# acaca, acetyl-CoA carboxylase, Danio rerio

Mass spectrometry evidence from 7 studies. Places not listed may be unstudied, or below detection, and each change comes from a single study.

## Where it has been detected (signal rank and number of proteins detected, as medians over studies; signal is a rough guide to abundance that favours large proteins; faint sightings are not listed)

sperm  rank 280 of 4700 (1 study)
PAC2 cells  rank 540 of 6400 (1 study)
embryo  rank 1500 of 5700 (2 studies, 600 to 2400)
liver  rank 1800 of 5200 (1 study)
larval trunk  rank 2500 of 5700 (1 study)

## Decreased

zebrafish PAC2 embryonic cell line cultured cells | day 28 (late stationary phase) vs day 4 (early exponential phase) | 2.2x (n=3)
zebrafish PAC2 embryonic cell line cultured cells | day 18 (early stationary phase) vs day 7 (mid-exponential phase) | 2.1x (n=3)

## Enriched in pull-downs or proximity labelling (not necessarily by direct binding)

BONCAT (DBCO-agarose click) pull-downs from whole zebrafish larvae | AHA-labeled (4 mM, 48 h) vs unlabeled control | 6.3x (n=3)